## TIMP4 (Metalloproteinase inhibitor 4) in Homo sapiens

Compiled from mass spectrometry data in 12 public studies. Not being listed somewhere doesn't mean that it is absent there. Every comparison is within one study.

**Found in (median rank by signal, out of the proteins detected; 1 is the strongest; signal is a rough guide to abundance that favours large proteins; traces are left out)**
  seminal plasma  #460 of 780 (1 study)
  cerebrospinal fluid  #660 of 1300 (3 studies, 570 to 960)
  semen  #980 of 1800 (1 study)

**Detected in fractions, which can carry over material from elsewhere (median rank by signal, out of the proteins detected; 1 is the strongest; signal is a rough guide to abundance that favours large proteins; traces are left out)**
  colorectal cancer organoids, culture medium  #370 of 3700 (1 study)

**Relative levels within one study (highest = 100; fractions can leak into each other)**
  NCI-H1975 cells culture medium 100, NCI-H1437 cells culture medium 61

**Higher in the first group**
  human iPSC-derived cells carrying doxycycline-inducible NGN2, cultured feeder-free; day 14 of neuronal induction vs undifferentiated iPSCs: 1.5× (n=3)
  human ReNcell neural stem cells differentiated into neurons; day 8 vs day 0 of neuronal induction, 2D culture: 4.4× (n=2)
  human ReNcell neural stem cells differentiated into neurons; day 18 vs day 0 of neuronal induction, 2D culture: 4.8× (n=2)
  human ReNcell neural stem cells differentiated into neurons; day 8 vs day 0 of neuronal induction, 3D culture: 1.4× (n=2)

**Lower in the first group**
  human A549 cells; influenza A virus infection (18 h) vs mock: 2× (n=3)
  secreted proteins in conditioned medium of cultured human cells; STM METTL3 inhibitor vs DMSO: 1.4× (n=4)
  conditioned medium of human pancreatic stellate cells; crenolanib vs PDGFB: 1.8× (n=3)
  in vitro differentiated human SGBS adipocytes; rosiglitazone vs DMSO (4 days): 3.3× (n=4)
  in vitro differentiated human SGBS adipocytes; 10 µM TBBPS vs DMSO (4 days): 2.1× (n=4)
  in vitro differentiated human SGBS adipocytes; 10 µM TCBPS vs DMSO (4 days): 1.9× (n=4)
  in vitro differentiated human SGBS adipocytes; rosiglitazone vs DMSO (8 days): 7.4× (n=3); this study has 4 more such comparisons